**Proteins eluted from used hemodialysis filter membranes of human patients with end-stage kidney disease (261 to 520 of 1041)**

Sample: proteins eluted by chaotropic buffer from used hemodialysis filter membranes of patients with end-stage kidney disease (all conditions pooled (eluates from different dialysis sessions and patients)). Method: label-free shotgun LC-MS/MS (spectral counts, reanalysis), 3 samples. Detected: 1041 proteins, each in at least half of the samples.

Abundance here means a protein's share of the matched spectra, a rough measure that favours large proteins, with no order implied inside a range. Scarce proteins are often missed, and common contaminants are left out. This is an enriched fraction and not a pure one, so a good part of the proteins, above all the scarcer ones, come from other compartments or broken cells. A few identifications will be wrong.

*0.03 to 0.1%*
- Alanine--tRNA ligase, cytoplasmic (AARS1)
- Low molecular weight phosphotyrosine protein phosphatase (ACP1)
- Actin, alpha skeletal muscle (ACTA1)
- Disintegrin and metalloproteinase domain-containing protein 10 (ADAM10)
- Alcohol dehydrogenase class-3 (ADH5)
- Adenylosuccinate lyase (ADSL)
- Angiotensinogen (AGT)
- Adenylate kinase isoenzyme 1 (AK1)
- Aflatoxin B1 aldehyde reductase member 2 (AKR7A2)
- Polyunsaturated fatty acid lipoxygenase ALOX12 (ALOX12)
- Annexin A11 (ANXA11)
- Annexin A7 (ANXA7)
- AP-2 complex subunit alpha-1 (AP2A1)
- AP-2 complex subunit beta (AP2B1)
- Adipocyte plasma membrane-associated protein (APMAP)
- Apolipoprotein A-II (APOA2)
- Apolipoprotein B receptor (APOBR)
- Apolipoprotein C-I (APOC1)
- Apolipoprotein C-II (APOC2)
- Apolipoprotein C-IV (APOC4)
- Apolipoprotein D (APOD)
- Apolipoprotein L1 (APOL1)
- Amyloid-beta precursor protein (APP)
- Adenine phosphoribosyltransferase (APRT)
- ADP-ribosylation factor 1 (ARF1)
- Rho GTPase-activating protein 1 (ARHGAP1)
- Rho GDP-dissociation inhibitor 1 (ARHGDIA)
- Actin-related protein 2/3 complex subunit 1B (ARPC1B)
- Actin-related protein 2/3 complex subunit 5 (ARPC5)
- Bifunctional purine biosynthesis protein ATIC (ATIC)
- Sarcoplasmic/endoplasmic reticulum calcium ATPase 2 (ATP2A2)
- ATP synthase F(1) complex subunit alpha, mitochondrial (ATP5F1A)
- Bleomycin hydrolase (BLMH)
- Biliverdin reductase A (BLVRA)
- Complement C1q subcomponent subunit B (C1QB)
- Complement C2 (C2)
- Complement C4-B (C4B)
- C4b-binding protein beta chain (C4BPB)
- Complement component C8 beta chain (C8B)
- Complement component C8 gamma chain (C8G)
- Calumenin (CALU)
- Cullin-associated NEDD8-dissociated protein 1 (CAND1)
- Calpain small subunit 1 (CAPNS1)
- F-actin-capping protein subunit alpha-1 (CAPZA1)
- Carbonyl reductase [NADPH] 1 (CBR1)
- Copper chaperone for superoxide dismutase (CCS)
- T-complex protein 1 subunit delta (CCT4)
- Platelet glycoprotein 4 (CD36)
- CD5 antigen-like (CD5L)
- CD9 antigen (CD9)
- Hsp90 co-chaperone Cdc37 (CDC37)
- Cell adhesion molecule CEACAM8 (CEACAM8)
- Complement factor H-related protein 1 (CFHR1)
- Complement factor I (CFI)
- UMP-CMP kinase (CMPK1)
- CKLF-like MARVEL transmembrane domain-containing protein 5 (CMTM5)
- COP9 signalosome complex subunit 4 (COPS4)
- Coactosin-like protein (COTL1)
- Crk-like protein (CRKL)
- Citrate synthase, mitochondrial (CS)
- Cathepsin B (CTSB)
- Cathepsin G (CTSG)
- Cytoplasmic FMR1-interacting protein 1 (CYFIP1)
- CYFIP-related Rac1 interactor B (CYRIB)
- Dynactin subunit 1 (DCTN1)
- Dynactin subunit 2 (DCTN2)
- DNA damage-binding protein 1 (DDB1)
- Neutrophil defensin 1 (DEFA1)
- Dynamin-1-like protein (DNM1L)
- Dipeptidyl peptidase 3 (DPP3)
- Augurin (ECRG4)
- Elongation factor 1-alpha 1 (EEF1A1)
- Elongation factor 1-delta (EEF1D)
- Elongation factor 1-gamma (EEF1G)
- Elongation factor 2 (EEF2)
- EF-hand domain-containing protein D2 (EFHD2)
- EH domain-containing protein 3 (EHD3)
- Eukaryotic translation initiation factor 2 subunit 1 (EIF2S1)
- Eukaryotic translation initiation factor 4B (EIF4B)
- EMILIN-1 (EMILIN1)
- Eosinophil peroxidase (EPX)
- S-formylglutathione hydrolase (ESD)
- Extended synaptotagmin-1 (ESYT1)
- Ezrin (EZR)
- Junctional adhesion molecule A (F11R)
- Coagulation factor XIII B chain (F13B)
- F-box only protein 7 (FBXO7)
- Neutral alpha-glucosidase AB (GANAB)
- Grancalcin (GCA)
- Glutamate--cysteine ligase catalytic subunit (GCLC)
- Glutamate--cysteine ligase regulatory subunit (GCLM)
- Gamma-glutamylcyclotransferase (GGCT)
- Lactoylglutathione lyase (GLO1)
- Glia maturation factor gamma (GMFG)
- Guanine nucleotide-binding protein G(i) subunit alpha-2 (GNAI2)
- Guanine nucleotide-binding protein G(q) subunit alpha (GNAQ)
- Guanine nucleotide-binding protein G(I)/G(S)/G(T) subunit beta-2 (GNB2)
- Aspartate aminotransferase, cytoplasmic (GOT1)
- Platelet glycoprotein Ib alpha chain (GP1BA)
- Glycerol-3-phosphate dehydrogenase, mitochondrial (GPD2)
- Glutathione reductase, mitochondrial (GSR)
- Glutathione synthetase (GSS)
- Glutathione S-transferase omega-1 (GSTO1)
- Glycophorin-A (GYPA)
- Histone H2B type 1-D (H2BC5)
- Histone H4 (H4C1)
- Hydroxyacylglutathione hydrolase, mitochondrial (HAGH)
- Hematopoietic lineage cell-specific protein (HCLS1)
- Hepatoma-derived growth factor (HDGF)
- HLA class I histocompatibility antigen, A alpha chain (HLA-A)
- HLA class I histocompatibility antigen, C alpha chain (HLA-C)
- High mobility group protein B2 (HMGB2)
- Hypoxanthine-guanine phosphoribosyltransferase (HPRT1)
- Peroxisomal multifunctional enzyme type 2 (HSD17B4)
- Heat shock protein HSP 90-beta (HSP90AB1)
- Stress-70 protein, mitochondrial (HSPA9)
- Heat shock protein beta-1 (HSPB1)
- Isocitrate dehydrogenase [NADP], mitochondrial (IDH2)
- Insulin-like growth factor-binding protein 4 (IGFBP4)
- Immunoglobulin kappa variable 4-1 (IGKV4-1)
- MICOS complex subunit MIC60 (IMMT)
- Inverted formin-2 (INF2)
- Integrin beta-2 (ITGB2)
- Immunoglobulin J chain (JCHAIN)
- Plasma kallikrein (KLKB1)
- Importin subunit beta-1 (KPNB1)
- LIM and SH3 domain protein 1 (LASP1)
- Neutrophil gelatinase-associated lipocalin (LCN2)
- L-lactate dehydrogenase A chain (LDHA)
- Galectin-3-binding protein (LGALS3BP)
- Galectin-related protein (LGALSL)
- LIM and senescent cell antigen-like-containing domain protein 1 (LIMS1)
- Lipopolysaccharide-responsive and beige-like anchor protein (LRBA)
- Prolow-density lipoprotein receptor-related protein 1 (LRP1)
- Lymphocyte-specific protein 1 (LSP1)
- Microtubule-associated protein RP/EB family member 1 (MAPRE1)
- Malate dehydrogenase, cytoplasmic (MDH1)
- Malate dehydrogenase, mitochondrial (MDH2)
- Meprin A subunit alpha (MEP1A)
- Microfibril-associated glycoprotein 4 (MFAP4)
- Matrix Gla protein (MGP)
- Myeloid cell nuclear differentiation antigen (MNDA)
- Myotrophin (MTPN)
- Myosin regulatory light polypeptide 9 (MYL9)
- Myosin light chain kinase, smooth muscle (MYLK)
- Nucleosome assembly protein 1-like 1 (NAP1L1)
- Nucleosome assembly protein 1-like 4 (NAP1L4)
- Alpha-soluble NSF attachment protein (NAPA)
- Putative neutrophil cytosol factor 1B (NCF1B)
- Na(+)/H(+) exchange regulatory cofactor NHE-RF1 (NHERF1)
- Nidogen-1 (NID1)
- Nucleoside diphosphate kinase A (NME1)
- Obg-like ATPase 1 (OLA1)
- Immunoglobulin alpha-2 heavy chain (P0DOX2)
- Proliferation-associated protein 2G4 (PA2G4)
- Protein kinase C and casein kinase substrate in neurons protein 2 (PACSIN2)
- Platelet-activating factor acetylhydrolase IB subunit alpha1 (PAFAH1B3)
- Bifunctional phosphoribosylaminoimidazole carboxylase/phosphoribosylaminoimidazole succinocarboxamide synthetase (PAICS)
- Poly(rC)-binding protein 1 (PCBP1)
- Protein-L-isoaspartate(D-aspartate) O-methyltransferase (PCMT1)
- Programmed cell death 6-interacting protein (PDCD6IP)
- Protein disulfide-isomerase A4 (PDIA4)
- Protein disulfide-isomerase A6 (PDIA6)
- PDZ and LIM domain protein 7 (PDLIM7)
- Phosphatidylethanolamine-binding protein 1 (PEBP1)
- Platelet factor 4 (PF4)
- ATP-dependent 6-phosphofructokinase, liver type (PFKL)
- Phosphopentomutase (PGM2)
- Prohibitin 1 (PHB1)
- PITH domain-containing protein 1 (PITHD1)
- Platelet basic protein (PPBP)
- Peptidyl-prolyl cis-trans isomerase A (PPIA)
- Peptidyl-prolyl cis-trans isomerase B (PPIB)
- Protein phosphatase 1A (PPM1A)
- Serine/threonine-protein phosphatase 2A catalytic subunit alpha isoform (PPP2CA)
- Proline-rich acidic protein 1 (PRAP1)
- Thioredoxin-dependent peroxide reductase, mitochondrial (PRDX3)
- cAMP-dependent protein kinase catalytic subunit alpha (PRKACA)
- Ribose-phosphate pyrophosphokinase 1 (PRPS1)
- Phosphoribosyl pyrophosphate synthase-associated protein 2 (PRPSAP2)
- Myeloblastin (PRTN3)
- Proteasome subunit alpha type-1 (PSMA1)
- Proteasome subunit alpha type-2 (PSMA2)
- Proteasome subunit alpha type-3 (PSMA3)
- Proteasome subunit alpha type-4 (PSMA4)
- Proteasome subunit alpha type-5 (PSMA5)
- Proteasome subunit alpha type-6 (PSMA6)
- Proteasome subunit alpha type-7 (PSMA7)
- Proteasome subunit beta type-2 (PSMB2)
- Proteasome subunit beta type-5 (PSMB5)
- Proteasome subunit beta type-6 (PSMB6)
- 26S proteasome regulatory subunit 6A (PSMC3)
- 26S proteasome regulatory subunit 6B (PSMC4)
- 26S proteasome non-ATPase regulatory subunit 1 (PSMD1)
- 26S proteasome non-ATPase regulatory subunit 11 (PSMD11)
- 26S proteasome non-ATPase regulatory subunit 2 (PSMD2)
- 26S proteasome non-ATPase regulatory subunit 3 (PSMD3)
- 26S proteasome non-ATPase regulatory subunit 9 (PSMD9)
- Proteasome activator complex subunit 2 (PSME2)
- Proteasome inhibitor PI31 subunit (PSMF1)
- Prothymosin alpha (PTMA)
- Serine/threonine-protein phosphatase 2A activator (PTPA)
- Tyrosine-protein phosphatase non-receptor type 6 (PTPN6)
- Receptor-type tyrosine-protein phosphatase C (PTPRC)
- Ras-related protein Rab-10 (RAB10)
- Ras-related protein Rab-14 (RAB14)
- Ras-related protein Rab-27B (RAB27B)
- Ras-related protein Rab-5C (RAB5C)
- Ras-related protein Rab-7a (RAB7A)
- UV excision repair protein RAD23 homolog A (RAD23A)
- UV excision repair protein RAD23 homolog B (RAD23B)
- Ras-related protein Ral-B (RALB)
- GTP-binding nuclear protein Ran (RAN)
- Transforming protein RhoA (RHOA)
- E3 ubiquitin-protein ligase RNF123 (RNF123)
- Rho-associated protein kinase 1 (ROCK1)
- Ribose-5-phosphate isomerase (RPIA)
- Dolichyl-diphosphooligosaccharide--protein glycosyltransferase subunit 2 (RPN2)
- Reticulon-4 (RTN4)
- RuvB-like 2 (RUVBL2)
- Protein S100-A12 (S100A12)
- Protein S100-A4 (S100A4)
- Serum amyloid A-1 protein (SAA1)
- P-selectin (SELP)
- Septin-11 (SEPTIN11)
- Septin-2 (SEPTIN2)
- Septin-7 (SEPTIN7)
- Thyroxine-binding globulin (SERPINA7)
- Pigment epithelium-derived factor (SERPINF1)
- Splicing factor, proline- and glutamine-rich (SFPQ)
- Adapter SH3BGRL (SH3BGRL)
- SH3 domain-binding glutamic acid-rich-like protein 3 (SH3BGRL3)
- S-phase kinase-associated protein 1 (SKP1)
- Solute carrier family 2, facilitated glucose transporter member 1 (SLC2A1)
- Superoxide dismutase [Mn], mitochondrial (SOD2)
- SPARC (SPARC)
- Putative protein FAM10A5 (ST13P5)
- Stromal interaction molecule 1 (STIM1)
- Stathmin (STMN1)
- Syntaxin-binding protein 2 (STXBP2)
- Transgelin-2 (TAGLN2)
- Tubulin-specific chaperone A (TBCA)
- Tropomodulin-1 (TMOD1)
- Tropomodulin-3 (TMOD3)
- Thymosin beta-4 (TMSB4X)
- Tubulin alpha-4A chain (TUBA4A)
- Twinfilin-2 (TWF2)
- Thioredoxin (TXN)
- Thioredoxin-like protein 1 (TXNL1)
- Thioredoxin reductase 1, cytoplasmic (TXNRD1)
- Ubiquitin-associated domain-containing protein 1 (UBAC1)
- Ubiquitin-associated and SH3 domain-containing protein B (UBASH3B)
- UTP--glucose-1-phosphate uridylyltransferase (UGP2)
- Protein unc-13 homolog D (UNC13D)
- Ubiquitin carboxyl-terminal hydrolase 15 (USP15)
- Tryptophan--tRNA ligase, cytoplasmic (WARS1)
- WD repeat-containing protein 44 (WDR44)
- Tyrosine--tRNA ligase, cytoplasmic (YARS1)
- 14-3-3 protein gamma (YWHAG)
- 14-3-3 protein eta (YWHAH)